FAHFA 18:2_18:1

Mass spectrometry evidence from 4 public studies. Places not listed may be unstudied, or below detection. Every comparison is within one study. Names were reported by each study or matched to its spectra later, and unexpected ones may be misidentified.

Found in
- cultured cells (Cryptococcus neoformans) [1 study]
- adrenal gland (Mus musculus) [1 study]
- brown adipose tissue (Mus musculus) [1 study]
- feces (Mus musculus) [1 study]
- small intestine (Mus musculus) [1 study]
- white adipose tissue (Mus musculus) [1 study]
- blood plasma (Rattus norvegicus) [1 study]

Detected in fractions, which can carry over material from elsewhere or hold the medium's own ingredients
- heart, mitochondria (Mus musculus) [1 study]